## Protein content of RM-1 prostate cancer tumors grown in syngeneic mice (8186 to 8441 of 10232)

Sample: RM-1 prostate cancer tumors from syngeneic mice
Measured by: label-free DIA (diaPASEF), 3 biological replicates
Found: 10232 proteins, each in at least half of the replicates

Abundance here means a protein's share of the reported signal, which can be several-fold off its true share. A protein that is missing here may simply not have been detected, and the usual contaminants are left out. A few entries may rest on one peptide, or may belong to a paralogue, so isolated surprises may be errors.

| Rank | Symbol | Accession | Name | Abundance (ppm) | Seen in |
| --- | --- | --- | --- | --- | --- |
| 8186 | Sema4a | Q62178 | Semaphorin-4A | 2.7 | 3/3 |
| 8187 | Hs6st1 | Q9QYK5 | Heparan-sulfate 6-O-sulfotransferase 1 | 2.7 | 3/3 |
| 8188 | Trim36 | Q80WG7 | E3 ubiquitin-protein ligase Trim36 | 2.7 | 3/3 |
| 8189 | Insig2 | Q91WG1 | Insulin-induced gene 2 protein | 2.7 | 3/3 |
| 8190 | Kdm7a | Q3UWM4 | Lysine-specific demethylase 7A | 2.7 | 3/3 |
| 8191 | Clec7a | Q6QLQ4 | C-type lectin domain family 7 member A | 2.7 | 3/3 |
| 8192 | Islr | Q6GU68 | Immunoglobulin superfamily containing leucine-rich repeat protein | 2.7 | 2/3 |
| 8193 | Ift122 | Q6NWV3 | Intraflagellar transport protein 122 homolog | 2.7 | 3/3 |
| 8194 | Lrrc58 | Q3UGP9 | Leucine-rich repeat-containing protein 58 | 2.7 | 3/3 |
| 8195 | Dennd5a | Q6PAL8 | DENN domain-containing protein 5A | 2.7 | 3/3 |
| 8196 | Pik3ap1 | Q9EQ32 | Phosphoinositide 3-kinase adapter protein 1 | 2.7 | 3/3 |
| 8197 | Tada2a | Q8CHV6 | Transcriptional adapter 2-alpha | 2.7 | 3/3 |
| 8198 | Casp4 | P70343 | Caspase-4 | 2.7 | 3/3 |
| 8199 | Trpm4 | Q7TN37 | Transient receptor potential cation channel subfamily M member 4 | 2.7 | 3/3 |
| 8200 | Nox3 | Q672J9 | NADPH oxidase 3 | 2.7 | 3/3 |
| 8201 | Pag1 | Q3U1F9 | Phosphoprotein associated with glycosphingolipid-enriched microdomains 1 | 2.7 | 3/3 |
| 8202 | Znf319 | Q9ERR8 | Zinc finger protein 319 | 2.7 | 3/3 |
| 8203 | Borcs8 | Q9D6Y4 | BLOC-1-related complex subunit 8 | 2.7 | 3/3 |
| 8204 | Mllt3 | A2AM29 | Protein AF-9 | 2.7 | 3/3 |
| 8205 | Lrrc42 | Q8R2U7 | Leucine-rich repeat-containing protein 42 | 2.7 | 3/3 |
| 8206 | Flrt2 | Q8BLU0 | Leucine-rich repeat transmembrane protein FLRT2 | 2.7 | 3/3 |
| 8207 | Uvssa | Q9D479 | UV-stimulated scaffold protein A | 2.7 | 3/3 |
| 8208 | Alkbh8 | Q80Y20 | tRNA (carboxymethyluridine(34)-5-O)-methyltransferase ALKBH8 | 2.7 | 3/3 |
| 8209 | Cxxc4 | Q6NXI8 | CXXC-type zinc finger protein 4 | 2.7 | 3/3 |
| 8210 | Ginm1 | Q91WR6 | Glycoprotein integral membrane protein 1 | 2.7 | 3/3 |
| 8211 | Ckap2l | Q7TS74 | Cytoskeleton-associated protein 2-like | 2.7 | 3/3 |
| 8212 | St7l | Q8K4P7 | Suppressor of tumorigenicity 7 protein-like | 2.7 | 3/3 |
| 8213 | Ift81 | O35594 | Intraflagellar transport protein 81 homolog | 2.7 | 3/3 |
| 8214 | Tmem223 | Q9CQE2 | Transmembrane protein 223 | 2.7 | 3/3 |
| 8215 | Tmem35b | Q3U0Y2 | Transmembrane protein 35B | 2.7 | 3/3 |
| 8216 | Entpd2 | O55026 | Ectonucleoside triphosphate diphosphohydrolase 2 | 2.7 | 3/3 |
| 8217 | Kcnab1 | P63143 | Voltage-gated potassium channel subunit beta-1 | 2.7 | 3/3 |
| 8218 | Fhl1 | P97447 | Four and a half LIM domains protein 1 | 2.7 | 3/3 |
| 8219 | Stard13 | Q923Q2 | StAR-related lipid transfer protein 13 | 2.7 | 3/3 |
| 8220 | Nudt1 | P53368 | Oxidized purine nucleoside triphosphate hydrolase | 2.7 | 3/3 |
| 8221 | Clmn | Q8C5W0 | Calmin | 2.7 | 3/3 |
| 8222 | Lpin2 | Q99PI5 | Phosphatidate phosphatase LPIN2 | 2.7 | 3/3 |
| 8223 | Dlg2 | Q91XM9 | Disks large homolog 2 | 2.7 | 3/3 |
| 8224 | Prpf40b | Q80W14 | Pre-mRNA-processing factor 40 homolog B | 2.7 | 3/3 |
| 8225 | Wdr62 | Q3U3T8 | WD repeat-containing protein 62 | 2.7 | 3/3 |
| 8226 | Trmt44 | Q9D2Q2 | Probable tRNA (uracil-O(2)-)-methyltransferase | 2.7 | 3/3 |
| 8227 | C2cd3 | Q52KB6 | C2 domain-containing protein 3 | 2.7 | 3/3 |
| 8228 | Kdm6b | Q5NCY0 | Lysine-specific demethylase 6B | 2.7 | 3/3 |
| 8229 | Pinx1 | Q9CZX5 | PIN2/TERF1-interacting telomerase inhibitor 1 | 2.7 | 3/3 |
| 8230 | Ptcd1 | Q8C2E4 | Pentatricopeptide repeat-containing protein 1, mitochondrial | 2.6 | 3/3 |
| 8231 | Sh3rf3 | Q8C120 | E3 ubiquitin-protein ligase SH3RF3 | 2.6 | 3/3 |
| 8232 | Diaph3 | Q9Z207 | Protein diaphanous homolog 3 | 2.6 | 3/3 |
| 8233 | Usp22 | Q5DU02 | Ubiquitin carboxyl-terminal hydrolase 22 | 2.6 | 3/3 |
| 8234 | Itgb2l | Q3UV74 | Integrin beta-2-like protein | 2.6 | 3/3 |
| 8235 | Il1r1 | P13504 | Interleukin-1 receptor type 1 | 2.6 | 3/3 |
| 8236 | Sgo2a | Q7TSY8 | Shugoshin 2A | 2.6 | 3/3 |
| 8237 | Mastl | Q8C0P0 | Serine/threonine-protein kinase greatwall | 2.6 | 3/3 |
| 8238 | Med29 | Q9DB91 | Mediator of RNA polymerase II transcription subunit 29 | 2.6 | 3/3 |
| 8239 | Lrrc1 | Q80VQ1 | Leucine-rich repeat-containing protein 1 | 2.6 | 3/3 |
| 8240 | Trmt13 | Q8BYH3 | tRNA:m(4)X modification enzyme TRM13 homolog | 2.6 | 3/3 |
| 8241 | Lrrn4cl | Q3TYX2 | LRRN4 C-terminal-like protein | 2.6 | 3/3 |
| 8242 | Armcx3 | Q8BHS6 | Armadillo repeat-containing X-linked protein 3 | 2.6 | 3/3 |
| 8243 | Slc35a5 | Q921R7 | UDP-sugar transporter protein SLC35A5 | 2.6 | 3/3 |
| 8244 | Pms2 | P54279 | Mismatch repair endonuclease PMS2 | 2.6 | 3/3 |
| 8245 | Ephb2 | P54763 | Ephrin type-B receptor 2 | 2.6 | 2/3 |
| 8246 | Synm | Q70IV5 | Synemin | 2.6 | 3/3 |
| 8247 | Nos2 | P29477 | Nitric oxide synthase, inducible | 2.6 | 3/3 |
| 8248 | Igkv9-120 | P01639 | Immunoglobulin kappa chain variable 9-120 | 2.6 | 3/3 |
| 8249 | Dmac1 | Q9CQ00 | Distal membrane-arm assembly complex protein 1 | 2.6 | 3/3 |
| 8250 | Taf10 | Q8K0H5 | Transcription initiation factor TFIID subunit 10 | 2.6 | 3/3 |
| 8251 | F2r | P30558 | Proteinase-activated receptor 1 | 2.6 | 3/3 |
| 8252 | Dcun1d3 | Q8K0V2 | DCN1-like protein 3 | 2.6 | 3/3 |
| 8253 | Akr1c13 | Q8VC28 | Aldo-keto reductase family 1 member C13 | 2.6 | 3/3 |
| 8254 | Derpc | P0CG14 | Decreased expression in renal and prostate cancer protein | 2.6 | 3/3 |
| 8255 | Atp1a3 | Q6PIC6 | Sodium/potassium-transporting ATPase subunit alpha-3 | 2.6 | 3/3 |
| 8256 | Panx1 | Q9JIP4 | Pannexin-1 | 2.6 | 3/3 |
| 8257 | C9orf72 | Q6DFW0 | Guanine nucleotide exchange factor C9orf72 homolog | 2.6 | 3/3 |
| 8258 | Ung | P97931 | Uracil-DNA glycosylase | 2.6 | 3/3 |
| 8259 | Dnaaf9 | Q7TT23 | Dynein axonemal assembly factor 9 | 2.6 | 3/3 |
| 8260 | Svep1 | A2AVA0 | Sushi, von Willebrand factor type A, EGF and pentraxin domain-containing protein 1 | 2.6 | 3/3 |
| 8261 | Msl1 | Q6PDM1 | Male-specific lethal 1 homolog | 2.6 | 3/3 |
| 8262 | B9d2 | Q3UK10 | B9 domain-containing protein 2 | 2.6 | 3/3 |
| 8263 | Lyrm7 | Q9DA03 | Complex III assembly factor LYRM7 | 2.6 | 3/3 |
| 8264 | Tenm3 | Q9WTS6 | Teneurin-3 | 2.6 | 3/3 |
| 8265 | Cdpf1 | Q8R3A2 | Cysteine-rich DPF motif domain-containing protein 1 | 2.6 | 3/3 |
| 8266 | Taf1d | Q9D4V4 | TATA box-binding protein-associated factor RNA polymerase I subunit D | 2.6 | 3/3 |
| 8267 | Gngt2 | Q61017 | Guanine nucleotide-binding protein G(I)/G(S)/G(O) subunit gamma-T2 | 2.6 | 3/3 |
| 8268 | Ralgapa2 | A3KGS3 | Ral GTPase-activating protein subunit alpha-2 | 2.6 | 3/3 |
| 8269 | Sema3f | O88632 | Semaphorin-3F | 2.6 | 3/3 |
| 8270 | Unc13d | B2RUP2 | Protein unc-13 homolog D | 2.6 | 3/3 |
| 8271 | Jade1 | Q6ZPI0 | Protein Jade-1 | 2.6 | 3/3 |
| 8272 | Tuft1 | O08970 | Tuftelin | 2.6 | 3/3 |
| 8273 | Als2cl | Q60I26 | ALS2 C-terminal-like protein | 2.6 | 3/3 |
| 8274 | Pex11a | Q9Z211 | Peroxisomal membrane protein 11A | 2.6 | 3/3 |
| 8275 | Irak1 | Q62406 | Interleukin-1 receptor-associated kinase 1 | 2.6 | 3/3 |
| 8276 | Slc25a33 | Q3TZX3 | Solute carrier family 25 member 33 | 2.6 | 3/3 |
| 8277 | Blzf1 | Q8R2X8 | Golgin-45 | 2.6 | 3/3 |
| 8278 | Emp2 | O88662 | Epithelial membrane protein 2 | 2.6 | 3/3 |
| 8279 | Cuedc1 | Q8R3V6 | CUE domain-containing protein 1 | 2.6 | 3/3 |
| 8280 | Gk5 | Q8BX05 | Glycerol kinase 5 | 2.6 | 3/3 |
| 8281 | P01654 | P01654 | Ig kappa chain V-III region PC 2880/PC 1229 | 2.6 | 2/3 |
| 8282 | Mup2 | P11589 | Major urinary protein 2 | 2.6 | 3/3 |
| 8283 | Tpk1 | Q9R0M5 | Thiamine pyrophosphokinase 1 | 2.6 | 3/3 |
| 8284 | Ifnar2 | O35664 | Interferon alpha/beta receptor 2 | 2.6 | 3/3 |
| 8285 | Tmem220 | Q8BP07 | Transmembrane protein 220 | 2.6 | 3/3 |
| 8286 | Kif21b | Q9QXL1 | Kinesin-like protein KIF21B | 2.6 | 3/3 |
| 8287 | Mrs2 | Q5NCE8 | Magnesium transporter MRS2 homolog, mitochondrial | 2.6 | 3/3 |
| 8288 | Gas2 | P11862 | Growth arrest-specific protein 2 | 2.6 | 3/3 |
| 8289 | Clcn6 | O35454 | H(+)/Cl(-) exchange transporter 6 | 2.6 | 3/3 |
| 8290 | Cox4i2 | Q91W29 | Cytochrome c oxidase subunit 4 isoform 2, mitochondrial | 2.6 | 3/3 |
| 8291 | Traf3ip1 | Q149C2 | TRAF3-interacting protein 1 | 2.6 | 3/3 |
| 8292 | Rac3 | P60764 | Ras-related C3 botulinum toxin substrate 3 | 2.6 | 3/3 |
| 8293 | Fam83d | Q9D7I8 | Protein FAM83D | 2.6 | 3/3 |
| 8294 | Trpt1 | Q8K3A2 | tRNA 2'-phosphotransferase 1 | 2.6 | 3/3 |
| 8295 | Brip1 | Q5SXJ3 | Fanconi anemia group J protein homolog | 2.6 | 3/3 |
| 8296 | Klf4 | Q60793 | Krueppel-like factor 4 | 2.6 | 3/3 |
| 8297 | Phka2 | Q8BWJ3 | Phosphorylase b kinase regulatory subunit alpha, liver isoform | 2.6 | 3/3 |
| 8298 | Simc1 | E9Q6E9 | SUMO-interacting motif-containing protein 1 | 2.6 | 3/3 |
| 8299 | Srek1ip1 | Q4V9W2 | Protein SREK1IP1 | 2.6 | 3/3 |
| 8300 | Manea | Q6NXH2 | Glycoprotein endo-alpha-1,2-mannosidase | 2.6 | 3/3 |
| 8301 | Togaram1 | Q6A070 | TOG array regulator of axonemal microtubules protein 1 | 2.6 | 3/3 |
| 8302 | Rc3h2 | P0C090 | Roquin-2 | 2.5 | 3/3 |
| 8303 | Mecom | P14404 | Histone-lysine N-methyltransferase MECOM | 2.5 | 3/3 |
| 8304 | Klhl1 | Q9JI74 | Kelch-like protein 1 | 2.5 | 3/3 |
| 8305 | Rgs17 | Q9QZB0 | Regulator of G-protein signaling 17 | 2.5 | 3/3 |
| 8306 | Pex11g | Q6P6M5 | Peroxisomal membrane protein 11C | 2.5 | 3/3 |
| 8307 | Wdcp | Q6NV72 | WD repeat and coiled-coil-containing protein | 2.5 | 3/3 |
| 8308 | Parp8 | Q3UD82 | Protein mono-ADP-ribosyltransferase PARP8 | 2.5 | 3/3 |
| 8309 | Slc31a2 | Q9CPU9 | Protein SLC31A2 | 2.5 | 3/3 |
| 8310 | B3galnt2 | Q8BG28 | UDP-GalNAc:beta-1,3-N-acetylgalactosaminyltransferase 2 | 2.5 | 3/3 |
| 8311 | Rhof | Q8BYP3 | Rho-related GTP-binding protein RhoF | 2.5 | 2/3 |
| 8312 | Jpt1 | P97825 | Jupiter microtubule associated homolog 1 | 2.5 | 3/3 |
| 8313 | Bdkrb2 | P32299 | B2 bradykinin receptor | 2.5 | 2/3 |
| 8314 | Akap7 | O55074 | A-kinase anchor protein 7 isoform alpha | 2.5 | 3/3 |
| 8315 | Spata13 | Q5DU57 | Spermatogenesis-associated protein 13 | 2.5 | 3/3 |
| 8316 | Dmwd | Q08274 | Dystrophia myotonica WD repeat-containing protein | 2.5 | 3/3 |
| 8317 | Cyb5d2 | Q5SSH8 | Neuferricin | 2.5 | 3/3 |
| 8318 | Arhgap21 | Q6DFV3 | Rho GTPase-activating protein 21 | 2.5 | 3/3 |
| 8319 | Top3a | O70157 | DNA topoisomerase 3-alpha | 2.5 | 3/3 |
| 8320 | Pex7 | P97865 | Peroxisomal targeting signal 2 receptor | 2.5 | 3/3 |
| 8321 | Prom1 | O54990 | Prominin-1 | 2.5 | 3/3 |
| 8322 | Ankrd13c | Q3UX43 | Ankyrin repeat domain-containing protein 13C | 2.5 | 3/3 |
| 8323 | Ttyh2 | Q3TH73 | Protein tweety homolog 2 | 2.5 | 3/3 |
| 8324 | Usb1 | Q91W78 | U6 snRNA phosphodiesterase 1 | 2.5 | 3/3 |
| 8325 | Cdk18 | Q04899 | Cyclin-dependent kinase 18 | 2.5 | 3/3 |
| 8326 | Erg | P81270 | Transcriptional regulator ERG | 2.5 | 3/3 |
| 8327 | Kmt5a | Q2YDW7 | N-lysine methyltransferase KMT5A | 2.5 | 3/3 |
| 8328 | Snx19 | Q6P4T1 | Sorting nexin-19 | 2.5 | 3/3 |
| 8329 | Arrdc1 | Q99KN1 | Arrestin domain-containing protein 1 | 2.5 | 3/3 |
| 8330 | Ago3 | Q8CJF9 | Protein argonaute-3 | 2.5 | 3/3 |
| 8331 | Efnb1 | P52795 | Ephrin-B1 | 2.5 | 3/3 |
| 8332 | Mtm1 | Q9Z2C5 | Myotubularin | 2.5 | 3/3 |
| 8333 | Trim2 | Q9ESN6 | Tripartite motif-containing protein 2 | 2.5 | 3/3 |
| 8334 | Pgk2 | P09041 | Phosphoglycerate kinase 2 | 2.5 | 3/3 |
| 8335 | Slc38a9 | Q8BGD6 | Neutral amino acid transporter 9 | 2.5 | 3/3 |
| 8336 | Pirb | P97484 | Paired immunoglobulin-like receptor B | 2.5 | 3/3 |
| 8337 | Cd3d | P04235 | T-cell surface glycoprotein CD3 delta chain | 2.5 | 3/3 |
| 8338 | Btbd9 | Q8C726 | BTB/POZ domain-containing protein 9 | 2.5 | 3/3 |
| 8339 | Gpa33 | Q9JKA5 | Cell surface A33 antigen | 2.5 | 2/3 |
| 8340 | Gmeb1 | Q9JL60 | Glucocorticoid modulatory element-binding protein 1 | 2.5 | 3/3 |
| 8341 | Siah1a | P61092 | E3 ubiquitin-protein ligase SIAH1A | 2.5 | 3/3 |
| 8342 | Casd1 | Q7TN73 | N-acetylneuraminate (7)9-O-acetyltransferase | 2.5 | 3/3 |
| 8343 | Cd55 | Q61475 | Complement decay-accelerating factor, GPI-anchored | 2.5 | 3/3 |
| 8344 | Reep6 | Q9JM62 | Receptor expression-enhancing protein 6 | 2.5 | 3/3 |
| 8345 | Smyd4 | Q8BTK5 | Protein-lysine N-methyltransferase SMYD4 | 2.5 | 3/3 |
| 8346 | Oxld1 | Q9CR10 | Oxidoreductase-like domain-containing protein 1 | 2.5 | 3/3 |
| 8347 | Adam8 | Q05910 | Disintegrin and metalloproteinase domain-containing protein 8 | 2.5 | 3/3 |
| 8348 | Tm6sf1 | P58749 | Transmembrane 6 superfamily member 1 | 2.5 | 3/3 |
| 8349 | Ly86 | O88188 | Lymphocyte antigen 86 | 2.5 | 3/3 |
| 8350 | Phlda1 | Q62392 | Pleckstrin homology-like domain family A member 1 | 2.5 | 3/3 |
| 8351 | Usp20 | Q8C6M1 | Ubiquitin carboxyl-terminal hydrolase 20 | 2.5 | 3/3 |
| 8352 | Tab3 | Q571K4 | TGF-beta-activated kinase 1 and MAP3K7-binding protein 3 | 2.5 | 3/3 |
| 8353 | Ighmbp2 | P40694 | DNA-binding protein SMUBP-2 | 2.5 | 3/3 |
| 8354 | Zbtb45 | Q52KG4 | Zinc finger and BTB domain-containing protein 45 | 2.5 | 3/3 |
| 8355 | Ccdc69 | Q3TCJ8 | Coiled-coil domain-containing protein 69 | 2.5 | 3/3 |
| 8356 | Nemp2 | Q8CB65 | Nuclear envelope integral membrane protein 2 | 2.5 | 3/3 |
| 8357 | Lipg | Q9WVG5 | Endothelial lipase | 2.5 | 3/3 |
| 8358 | Tmem50b | Q9D1X9 | Transmembrane protein 50B | 2.5 | 3/3 |
| 8359 | Lyve1 | Q8BHC0 | Lymphatic vessel endothelial hyaluronic acid receptor 1 | 2.5 | 2/3 |
| 8360 | Bloc1s6 | Q9R0C0 | Biogenesis of lysosome-related organelles complex 1 subunit 6 | 2.5 | 3/3 |
| 8361 | Cmklr1 | P97468 | Chemerin-like receptor 1 | 2.5 | 3/3 |
| 8362 | Ctns | P57757 | Cystinosin | 2.5 | 3/3 |
| 8363 | P01787 | P01787 | Ig heavy chain V regions TEPC 15/S107/HPCM1/HPCM2/HPCM3 | 2.5 | 3/3 |
| 8364 | Adamts4 | Q8BNJ2 | A disintegrin and metalloproteinase with thrombospondin motifs 4 | 2.5 | 3/3 |
| 8365 | Tnip2 | Q99JG7 | TNFAIP3-interacting protein 2 | 2.5 | 3/3 |
| 8366 | Cep97 | Q9CZ62 | Centrosomal protein of 97 kDa | 2.5 | 3/3 |
| 8367 | Tnfrsf9 | P20334 | Tumor necrosis factor receptor superfamily member 9 | 2.5 | 3/3 |
| 8368 | Zbed3 | Q9D0L1 | Zinc finger BED domain-containing protein 3 | 2.5 | 3/3 |
| 8369 | Klf16 | P58334 | Krueppel-like factor 16 | 2.5 | 3/3 |
| 8370 | Evc | P57680 | EvC complex member EVC | 2.5 | 3/3 |
| 8371 | Ngef | Q8CHT1 | Ephexin-1 | 2.5 | 3/3 |
| 8372 | Adh7 | Q64437 | All-trans-retinol dehydrogenase [NAD(+)] ADH7 | 2.5 | 3/3 |
| 8373 | Pced1b | Q8BGX1 | PC-esterase domain-containing protein 1B | 2.5 | 3/3 |
| 8374 | Ccn2 | P29268 | CCN family member 2 | 2.5 | 3/3 |
| 8375 | Cbx2 | P30658 | Chromobox protein homolog 2 | 2.5 | 3/3 |
| 8376 | Olr1 | Q9EQ09 | Oxidized low-density lipoprotein receptor 1 | 2.5 | 2/3 |
| 8377 | Rnf181 | Q9CY62 | E3 ubiquitin-protein ligase RNF181 | 2.5 | 3/3 |
| 8378 | Rbbp8 | Q80YR6 | DNA endonuclease RBBP8 | 2.5 | 3/3 |
| 8379 | C3ar1 | O09047 | C3a anaphylatoxin chemotactic receptor | 2.4 | 3/3 |
| 8380 | Medag | Q14BA6 | Mesenteric estrogen-dependent adipogenesis protein | 2.4 | 2/3 |
| 8381 | Elapor2 | Q3UZV7 | Endosome/lysosome-associated apoptosis and autophagy regulator family member 2 | 2.4 | 3/3 |
| 8382 | Plscr4 | P58196 | Phospholipid scramblase 4 | 2.4 | 3/3 |
| 8383 | Chn2 | Q80XD1 | Beta-chimaerin | 2.4 | 3/3 |
| 8384 | Cdt1 | Q8R4E9 | DNA replication factor Cdt1 | 2.4 | 3/3 |
| 8385 | Sesn2 | P58043 | Sestrin-2 | 2.4 | 3/3 |
| 8386 | Bbs2 | Q9CWF6 | BBSome complex member BBS2 | 2.4 | 3/3 |
| 8387 | Tbc1d32 | Q3URV1 | Protein broad-minded | 2.4 | 3/3 |
| 8388 | Retnlg | Q8K426 | Resistin-like gamma | 2.4 | 3/3 |
| 8389 | Csgalnact1 | Q8BJQ9 | Chondroitin sulfate N-acetylgalactosaminyltransferase 1 | 2.4 | 3/3 |
| 8390 | Ppm1h | Q3UYC0 | Protein phosphatase 1H | 2.4 | 3/3 |
| 8391 | Pacs2 | Q3V3Q7 | Phosphofurin acidic cluster sorting protein 2 | 2.4 | 3/3 |
| 8392 | Usp45 | Q8K387 | Ubiquitin carboxyl-terminal hydrolase 45 | 2.4 | 3/3 |
| 8393 | Slc2a6 | Q3UDF0 | Solute carrier family 2, facilitated glucose transporter member 6 | 2.4 | 3/3 |
| 8394 | Q9D2X8 | Q9D2X8 | Uncharacterized protein C8orf76 homolog | 2.4 | 3/3 |
| 8395 | Dus2 | Q9D7B1 | tRNA-dihydrouridine(20) synthase [NAD(P)+]-like | 2.4 | 3/3 |
| 8396 | Znf672 | Q99LH4 | Zinc finger protein 672 | 2.4 | 3/3 |
| 8397 | Dgcr2 | P98154 | Integral membrane protein DGCR2/IDD | 2.4 | 3/3 |
| 8398 | Cenpx | Q8C4X1 | Centromere protein X | 2.4 | 3/3 |
| 8399 | Mapk8ip3 | Q9ESN9 | C-Jun-amino-terminal kinase-interacting protein 3 | 2.4 | 3/3 |
| 8400 | Rbm18 | Q9CR83 | Probable RNA-binding protein 18 | 2.4 | 3/3 |
| 8401 | Stxbp6 | Q8R3T5 | Syntaxin-binding protein 6 | 2.4 | 2/3 |
| 8402 | Cep350 | E9Q309 | Centrosome-associated protein 350 | 2.4 | 3/3 |
| 8403 | Chst1 | Q9EQC0 | Carbohydrate sulfotransferase 1 | 2.4 | 3/3 |
| 8404 | Chac2 | Q9CQG1 | Putative glutathione-specific gamma-glutamylcyclotransferase 2 | 2.4 | 3/3 |
| 8405 | Oas2 | E9Q9A9 | 2'-5'-oligoadenylate synthase 2 | 2.4 | 3/3 |
| 8406 | Enpep | P16406 | Glutamyl aminopeptidase | 2.4 | 3/3 |
| 8407 | Arl11 | Q6P3A9 | ADP-ribosylation factor-like protein 11 | 2.4 | 3/3 |
| 8408 | Zfp26 | P10076 | Zinc finger protein 26 | 2.4 | 3/3 |
| 8409 | Rad54l2 | Q99NG0 | Helicase ARIP4 | 2.4 | 3/3 |
| 8410 | Lyrm9 | Q3UN90 | LYR motif-containing protein 9 | 2.4 | 3/3 |
| 8411 | Gzf1 | Q4VBD9 | GDNF-inducible zinc finger protein 1 | 2.4 | 3/3 |
| 8412 | Sppl2b | Q3TD49 | Signal peptide peptidase-like 2B | 2.4 | 3/3 |
| 8413 | Znf260 | Q62513 | Zinc finger protein 260 | 2.4 | 3/3 |
| 8414 | Slc17a5 | Q8BN82 | Sialin | 2.4 | 3/3 |
| 8415 | Ccdc85c | E9Q6B2 | Coiled-coil domain-containing protein 85C | 2.4 | 3/3 |
| 8416 | Pof1b | Q8K4L4 | Protein POF1B | 2.4 | 2/3 |
| 8417 | Hdac4 | Q6NZM9 | Histone deacetylase 4 | 2.4 | 3/3 |
| 8418 | Ccnt2 | Q7TQK0 | Cyclin-T2 | 2.4 | 3/3 |
| 8419 | Plekha8 | Q80W71 | Pleckstrin homology domain-containing family A member 8 | 2.4 | 3/3 |
| 8420 | Tctn1 | Q8BZ64 | Tectonic-1 | 2.4 | 3/3 |
| 8421 | Hes1 | P35428 | Transcription factor HES-1 | 2.4 | 3/3 |
| 8422 | Sec22a | Q8BH47 | Vesicle-trafficking protein SEC22a | 2.4 | 3/3 |
| 8423 | Maob | Q8BW75 | Amine oxidase [flavin-containing] B | 2.4 | 3/3 |
| 8424 | Fzd6 | Q61089 | Frizzled-6 | 2.4 | 3/3 |
| 8425 | Q8BWG4 | Q8BWG4 | Uncharacterized protein KIAA1755 homolog | 2.4 | 2/3 |
| 8426 | Rbks | Q8R1Q9 | Ribokinase | 2.4 | 3/3 |
| 8427 | Syde1 | Q9DBZ9 | Rho GTPase-activating protein SYDE1 | 2.4 | 3/3 |
| 8428 | Smox | Q99K82 | Spermine oxidase | 2.4 | 3/3 |
| 8429 | Ptms | Q9D0J8 | Parathymosin | 2.4 | 3/3 |
| 8430 | Cxcr4 | P70658 | C-X-C chemokine receptor type 4 | 2.4 | 3/3 |
| 8431 | Mfap5 | Q9QZJ6 | Microfibrillar-associated protein 5 | 2.4 | 3/3 |
| 8432 | Gimap1 | P70224 | GTPase IMAP family member 1 | 2.4 | 3/3 |
| 8433 | Ubxn2b | Q0KL01 | UBX domain-containing protein 2B | 2.4 | 3/3 |
| 8434 | Kat2b | Q9JHD1 | Histone acetyltransferase KAT2B | 2.4 | 3/3 |
| 8435 | Mtmr4 | Q91XS1 | Phosphatidylinositol-3,5-bisphosphate 3-phosphatase MTMR4 | 2.4 | 3/3 |
| 8436 | Cntnap1 | O54991 | Contactin-associated protein 1 | 2.4 | 3/3 |
| 8437 | Znf8 | Q8BGV5 | Zinc finger protein 8 | 2.4 | 3/3 |
| 8438 | Sfxn4 | Q925N1 | Sideroflexin-4 | 2.4 | 3/3 |
| 8439 | Mex3b | Q69Z36 | RNA-binding protein MEX3B | 2.4 | 3/3 |
| 8440 | Cln3 | Q61124 | Battenin | 2.4 | 3/3 |
| 8441 | Cdh11 | P55288 | Cadherin-11 | 2.4 | 3/3 |